Title: Proteome of an early-passage human glioblastoma primary culture after interferon-beta treatment [1-237 of 1902]

Cells were grown out from surgically removed human glioblastoma tissue and kept for low passage (no more than 8-10 passages) in serum-containing medium. They were then exposed to interferon beta at 1000 units/mL for 24 hours. Interferon beta is a type I interferon that signals through the JAK-STAT pathway to switch on interferon-stimulated genes, which protect cells against viruses. The study asks why glioblastoma cells differ in how much protection interferon gives them against oncolytic viruses.

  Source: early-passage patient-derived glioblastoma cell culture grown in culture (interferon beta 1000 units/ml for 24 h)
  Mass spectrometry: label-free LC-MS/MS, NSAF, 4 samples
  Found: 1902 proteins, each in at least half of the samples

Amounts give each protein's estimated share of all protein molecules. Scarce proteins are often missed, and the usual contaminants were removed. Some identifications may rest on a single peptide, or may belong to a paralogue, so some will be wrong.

1. FN1 (Fibronectin)	43000 ppm
2. MYH9 (Myosin-9)	29000 ppm
3. VIM (Vimentin)	22000 ppm
4. ACTB (Actin, cytoplasmic 1)	19000 ppm
5. FLNA (Filamin-A)	18000 ppm
6. AHNAK (Neuroblast differentiation-associated protein AHNAK)	15000 ppm
7. HSPG2 (Basement membrane-specific heparan sulfate proteoglycan core protein)	14000 ppm
8. PLEC (Plectin)	12000 ppm
9. ACTN4 (Alpha-actinin-4)	11000 ppm
10. TLN1 (Talin-1)	8000 ppm
11. CALD1 (Caldesmon)	7100 ppm
12. MYH11 (Myosin-11)	6700 ppm
13. ACTN1 (Alpha-actinin-1)	6400 ppm
14. MYOF (Myoferlin)	5900 ppm
15. MYH10 (Myosin-10)	5900 ppm
16. VCL (Vinculin)	5200 ppm
17. SPTAN1 (Spectrin alpha chain, non-erythrocytic 1)	4700 ppm
18. LMNA (Prelamin-A/C)	4700 ppm
19. DYNC1H1 (Cytoplasmic dynein 1 heavy chain 1)	4500 ppm
20. COL1A1 (Collagen alpha-1(I) chain)	4400 ppm
21. FLNC (Filamin-C)	4200 ppm
22. CLTC (Clathrin heavy chain 1)	4100 ppm
23. SPTBN1 (Spectrin beta chain, non-erythrocytic 1)	4100 ppm
24. AKAP12 (A-kinase anchor protein 12)	4000 ppm
25. FLNB (Filamin-B)	4000 ppm
26. CSPG4 (Chondroitin sulfate proteoglycan 4)	3900 ppm
27. TPM2 (Tropomyosin beta chain)	3800 ppm
28. HSP90B1 (Endoplasmin)	3700 ppm
29. P4HB (Protein disulfide-isomerase)	3700 ppm
30. TAGLN (Transgelin)	3600 ppm
31. GAPDH (Glyceraldehyde-3-phosphate dehydrogenase)	3400 ppm
32. NES (Nestin)	3200 ppm
33. HSPA5 (Endoplasmic reticulum chaperone BiP)	3200 ppm
34. COL1A2 (Collagen alpha-2(I) chain)	3000 ppm
35. IQGAP1 (Ras GTPase-activating-like protein IQGAP1)	3000 ppm
36. ATP5F1B (ATP synthase F(1) complex subunit beta, mitochondrial)	3000 ppm
37. LGALS1 (Galectin-1)	3000 ppm
38. TUBB (Tubulin beta chain)	3000 ppm
39. CALU (Calumenin)	2900 ppm
40. MYL9 (Myosin regulatory light polypeptide 9)	2900 ppm
41. EHD2 (EH domain-containing protein 2)	2800 ppm
42. THBS1 (Thrombospondin-1)	2800 ppm
43. RRBP1 (Ribosome-binding protein 1)	2800 ppm
44. MYL6 (Myosin light polypeptide 6)	2800 ppm
45. MYO1C (Unconventional myosin-Ic)	2800 ppm
46. FBN1 (Fibrillin-1)	2700 ppm
47. SERPINH1 (Serpin H1)	2700 ppm
48. ANXA6 (Annexin A6)	2700 ppm
49. CALR (Calreticulin)	2700 ppm
50. PKM (Pyruvate kinase PKM)	2700 ppm
51. CKAP4 (Cytoskeleton-associated protein 4)	2600 ppm
52. MSN (Moesin)	2500 ppm
53. ITGB1 (Integrin beta-1)	2500 ppm
54. MACF1 (Microtubule-actin cross-linking factor 1, isoforms 1/2/3/4/5)	2400 ppm
55. TPM1 (Tropomyosin alpha-1 chain)	2400 ppm
56. EEF1A1 (Elongation factor 1-alpha 1)	2400 ppm
57. COL12A1 (Collagen alpha-1(XII) chain)	2400 ppm
58. GANAB (Neutral alpha-glucosidase AB)	2300 ppm
59. HSPA8 (Heat shock cognate 71 kDa protein)	2300 ppm
60. CYB5R3 (NADH-cytochrome b5 reductase 3)	2300 ppm
61. LDHA (L-lactate dehydrogenase A chain)	2200 ppm
62. PALLD (Palladin)	2200 ppm
63. TAGLN2 (Transgelin-2)	2200 ppm
64. PDIA3 (Protein disulfide-isomerase A3)	2200 ppm
65. FBLN2 (Fibulin-2)	2200 ppm
66. LAMA5 (Laminin subunit alpha-5)	2200 ppm
67. LMO7 (LIM domain only protein 7)	2100 ppm
68. H2BC4 (Histone H2B type 1-C/E/F/G/I)	2100 ppm
69. STAT1 (Signal transducer and activator of transcription 1-alpha/beta)	2100 ppm
70. PRKDC (DNA-dependent protein kinase catalytic subunit)	2000 ppm
71. CAVIN1 (Caveolae-associated protein 1)	2000 ppm
72. PDLIM1 (PDZ and LIM domain protein 1)	2000 ppm
73. FBLN1 (Fibulin-1)	2000 ppm
74. CNN1 (Calponin-1)	2000 ppm
75. CTNNA1 (Catenin alpha-1)	2000 ppm
76. ENO1 (Alpha-enolase)	2000 ppm
77. HSPD1 (60 kDa heat shock protein, mitochondrial)	2000 ppm
78. TUBA1B (Tubulin alpha-1B chain)	1900 ppm
79. DSP (Desmoplakin)	1900 ppm
80. UTRN (Utrophin)	1800 ppm
81. HYOU1 (Hypoxia up-regulated protein 1)	1800 ppm
82. SND1 (Staphylococcal nuclease domain-containing protein 1)	1800 ppm
83. MVP (Major vault protein)	1800 ppm
84. LASP1 (LIM and SH3 domain protein 1)	1700 ppm
85. COL3A1 (Collagen alpha-1(III) chain)	1700 ppm
86. LAMB2 (Laminin subunit beta-2)	1700 ppm
87. FKBP10 (Peptidyl-prolyl cis-trans isomerase FKBP10)	1700 ppm
88. ESYT1 (Extended synaptotagmin-1)	1700 ppm
89. AP2A1 (AP-2 complex subunit alpha-1)	1700 ppm
90. H4C1 (Histone H4)	1700 ppm
91. LAMC1 (Laminin subunit gamma-1)	1700 ppm
92. RTN4 (Reticulon-4)	1700 ppm
93. VCP (Transitional endoplasmic reticulum ATPase)	1700 ppm
94. CANX (Calnexin)	1600 ppm
95. MYO1B (Unconventional myosin-Ib)	1600 ppm
96. MAP4 (Microtubule-associated protein 4)	1600 ppm
97. ATP5F1A (ATP synthase F(1) complex subunit alpha, mitochondrial)	1600 ppm
98. DBN1 (Drebrin)	1600 ppm
99. RPN1 (Dolichyl-diphosphooligosaccharide--protein glycosyltransferase subunit 1)	1600 ppm
100. FERMT2 (Fermitin family homolog 2)	1600 ppm
101. NEXN (Nexilin)	1500 ppm
102. WDR1 (WD repeat-containing protein 1)	1500 ppm
103. PDIA4 (Protein disulfide-isomerase A4)	1500 ppm
104. EEF2 (Elongation factor 2)	1500 ppm
105. HSPA9 (Stress-70 protein, mitochondrial)	1500 ppm
106. KTN1 (Kinectin)	1500 ppm
107. ATP1A1 (Sodium/potassium-transporting ATPase subunit alpha-1)	1500 ppm
108. PDLIM7 (PDZ and LIM domain protein 7)	1400 ppm
109. HSPB1 (Heat shock protein beta-1)	1400 ppm
110. HSPA1A (Heat shock 70 kDa protein 1A)	1400 ppm
111. GSN (Gelsolin)	1400 ppm
112. MCAM (Cell surface glycoprotein MUC18)	1400 ppm
113. HDLBP (Vigilin)	1400 ppm
114. ANPEP (Aminopeptidase N)	1400 ppm
115. ANXA5 (Annexin A5)	1400 ppm
116. P4HA1 (Prolyl 4-hydroxylase subunit alpha-1)	1400 ppm
117. HNRNPA2B1 (Heterogeneous nuclear ribonucleoproteins A2/B1)	1400 ppm
118. HNRNPK (Heterogeneous nuclear ribonucleoprotein K)	1400 ppm
119. TGFBI (Transforming growth factor-beta-induced protein ig-h3)	1400 ppm
120. EDIL3 (EGF-like repeat and discoidin I-like domain-containing protein 3)	1400 ppm
121. SYNPO2 (Synaptopodin-2)	1300 ppm
122. CORO1C (Coronin-1C)	1300 ppm
123. CAP1 (Adenylyl cyclase-associated protein 1)	1300 ppm
124. TNS1 (Tensin-1)	1300 ppm
125. AP2B1 (AP-2 complex subunit beta)	1300 ppm
126. LRP1 (Prolow-density lipoprotein receptor-related protein 1)	1300 ppm
127. ITGAV (Integrin alpha-V)	1300 ppm
128. EMILIN1 (EMILIN-1)	1300 ppm
129. ITGA11 (Integrin alpha-11)	1300 ppm
130. EPB41L2 (Band 4.1-like protein 2)	1200 ppm
131. SPARC (SPARC)	1200 ppm
132. PLS3 (Plastin-3)	1200 ppm
133. ITGA1 (Integrin alpha-1)	1200 ppm
134. ACO2 (Aconitate hydratase, mitochondrial)	1200 ppm
135. HNRNPL (Heterogeneous nuclear ribonucleoprotein L)	1200 ppm
136. FARP1 (FERM, ARHGEF and pleckstrin domain-containing protein 1)	1200 ppm
137. ATP2B4 (Plasma membrane calcium-transporting ATPase 4)	1200 ppm
138. CTNNB1 (Catenin beta-1)	1200 ppm
139. EHD1 (EH domain-containing protein 1)	1200 ppm
140. LOXL2 (Lysyl oxidase homolog 2)	1200 ppm
141. SUSD2 (Sushi domain-containing protein 2)	1200 ppm
142. CNN3 (Calponin-3)	1200 ppm
143. ALDOA (Fructose-bisphosphate aldolase A)	1200 ppm
144. CTSD (Cathepsin D)	1200 ppm
145. PLOD1 (Procollagen-lysine,2-oxoglutarate 5-dioxygenase 1)	1200 ppm
146. PTBP1 (Polypyrimidine tract-binding protein 1)	1200 ppm
147. HADHA (Trifunctional enzyme subunit alpha, mitochondrial)	1200 ppm
148. MAP1B (Microtubule-associated protein 1B)	1200 ppm
149. MPRIP (Myosin phosphatase Rho-interacting protein)	1200 ppm
150. HK1 (Hexokinase-1)	1200 ppm
151. PDLIM5 (PDZ and LIM domain protein 5)	1200 ppm
152. TPM4 (Tropomyosin alpha-4 chain)	1100 ppm
153. EEF1G (Elongation factor 1-gamma)	1100 ppm
154. ITGA3 (Integrin alpha-3)	1100 ppm
155. MX1 (Interferon-induced GTP-binding protein Mx1)	1100 ppm
156. XRCC5 (X-ray repair cross-complementing protein 5)	1100 ppm
157. RPN2 (Dolichyl-diphosphooligosaccharide--protein glycosyltransferase subunit 2)	1100 ppm
158. TPI1 (Triosephosphate isomerase)	1100 ppm
159. NPM1 (Nucleophosmin)	1100 ppm
160. XRCC6 (X-ray repair cross-complementing protein 6)	1100 ppm
161. ATL3 (Atlastin-3)	1100 ppm
162. COL5A1 (Collagen alpha-1(V) chain)	1100 ppm
163. UBA1 (Ubiquitin-like modifier-activating enzyme 1)	1100 ppm
164. FASN (Fatty acid synthase)	1100 ppm
165. HNRNPU (Heterogeneous nuclear ribonucleoprotein U)	1100 ppm
166. MYLK (Myosin light chain kinase, smooth muscle)	1100 ppm
167. NCL (Nucleolin)	1100 ppm
168. DDX3X (ATP-dependent RNA helicase DDX3X)	1100 ppm
169. UACA (Uveal autoantigen with coiled-coil domains and ankyrin repeats)	1100 ppm
170. TXNDC5 (Thioredoxin domain-containing protein 5)	1100 ppm
171. ZYX (Zyxin)	1100 ppm
172. PPIB (Peptidyl-prolyl cis-trans isomerase B)	1100 ppm
173. MFGE8 (Lactadherin)	1100 ppm
174. PDIA6 (Protein disulfide-isomerase A6)	1100 ppm
175. DHX9 (ATP-dependent RNA helicase A)	1000 ppm
176. COL18A1 (Collagen alpha-1(XVIII) chain)	1000 ppm
177. NT5E (5'-nucleotidase)	1000 ppm
178. ALCAM (CD166 antigen)	1000 ppm
179. CAV1 (Caveolin-1)	1000 ppm
180. PLOD2 (Procollagen-lysine,2-oxoglutarate 5-dioxygenase 2)	1000 ppm
181. MATR3 (Matrin-3)	1000 ppm
182. SEPTIN7 (Septin-7)	1000 ppm
183. IDH2 (Isocitrate dehydrogenase [NADP], mitochondrial)	1000 ppm
184. SEPTIN2 (Septin-2)	1000 ppm
185. ATP2A2 (Sarcoplasmic/endoplasmic reticulum calcium ATPase 2)	1000 ppm
186. RCN1 (Reticulocalbin-1)	990 ppm
187. EIF3A (Eukaryotic translation initiation factor 3 subunit A)	980 ppm
188. SFPQ (Splicing factor, proline- and glutamine-rich)	960 ppm
189. ILF3 (Interleukin enhancer-binding factor 3)	960 ppm
190. MYO1D (Unconventional myosin-Id)	950 ppm
191. COL6A3 (Collagen alpha-3(VI) chain)	950 ppm
192. PML (Protein PML)	950 ppm
193. BASP1 (Brain acid soluble protein 1)	940 ppm
194. RACK1 (Small ribosomal subunit protein RACK1)	940 ppm
195. TKT (Transketolase)	930 ppm
196. COL6A1 (Collagen alpha-1(VI) chain)	930 ppm
197. PGK1 (Phosphoglycerate kinase 1)	930 ppm
198. PPP1R12A (Protein phosphatase 1 regulatory subunit 12A)	920 ppm
199. MDH2 (Malate dehydrogenase, mitochondrial)	910 ppm
200. SLC3A2 (Amino acid transporter heavy chain SLC3A2)	910 ppm
201. YWHAH (14-3-3 protein eta)	910 ppm
202. UGGT1 (UDP-glucose:glycoprotein glucosyltransferase 1)	910 ppm
203. PRDX4 (Peroxiredoxin-4)	910 ppm
204. ESYT2 (Extended synaptotagmin-2)	910 ppm
205. EEA1 (Early endosome antigen 1)	900 ppm
206. EIF4A1 (Eukaryotic initiation factor 4A-I)	900 ppm
207. RNF213 (E3 ubiquitin-protein ligase RNF213)	900 ppm
208. VASP (Vasodilator-stimulated phosphoprotein)	900 ppm
209. HSP90AB1 (Heat shock protein HSP 90-beta)	900 ppm
210. CTNND1 (Catenin delta-1)	890 ppm
211. PPIA (Peptidyl-prolyl cis-trans isomerase A)	880 ppm
212. P4HA2 (Prolyl 4-hydroxylase subunit alpha-2)	880 ppm
213. HNRNPM (Heterogeneous nuclear ribonucleoprotein M)	880 ppm
214. PRKCSH (Glucosidase 2 subunit beta)	870 ppm
215. LAMB1 (Laminin subunit beta-1)	870 ppm
216. CAVIN3 (Caveolae-associated protein 3)	860 ppm
217. ENAH (Protein enabled homolog)	860 ppm
218. SYNE1 (Nesprin-1)	860 ppm
219. MARCKS (Myristoylated alanine-rich C-kinase substrate)	850 ppm
220. SNRNP200 (U5 small nuclear ribonucleoprotein 200 kDa helicase)	850 ppm
221. AHNAK2 (Protein AHNAK2)	850 ppm
222. VDAC1 (Non-selective voltage-gated ion channel VDAC1)	850 ppm
223. LTBP1 (Latent-transforming growth factor beta-binding protein 1)	850 ppm
224. CCT2 (T-complex protein 1 subunit beta)	840 ppm
225. LIMA1 (LIM domain and actin-binding protein 1)	830 ppm
226. RTCB (RNA-splicing ligase RtcB homolog)	830 ppm
227. PFN1 (Profilin-1)	830 ppm
228. ILF2 (Interleukin enhancer-binding factor 2)	820 ppm
229. INF2 (Inverted formin-2)	820 ppm
230. HSPA4 (Heat shock 70 kDa protein 4)	820 ppm
231. ANXA1 (Annexin A1)	820 ppm
232. DPYSL2 (Dihydropyrimidinase-related protein 2)	810 ppm
233. ACLY (ATP-citrate synthase)	810 ppm
234. HLA-H (Putative HLA class I histocompatibility antigen, alpha chain H)	810 ppm
235. EPRS1 (Bifunctional glutamate/proline--tRNA ligase)	810 ppm
236. SLC25A5 (ADP/ATP translocase 2)	810 ppm
237. RSU1 (Ras suppressor protein 1)	810 ppm

The most abundant proteins are fibronectin, perlecan (HSPG2), type I collagens, fibrillin-1 and actomyosin and focal-adhesion components, as expected for adherent cultured cells that lay down their own matrix. Nestin and the proteoglycan CSPG4 (NG2) are consistent with a glioma origin, and smooth-muscle-type proteins such as MYH11 and transgelin point to a mesenchymal character of the culture. The interferon-induced GTPase MX2 is detected at a low level. Values are percentage shares of the total signal, not amounts, and the four replicates are repeats of a single patient-derived culture.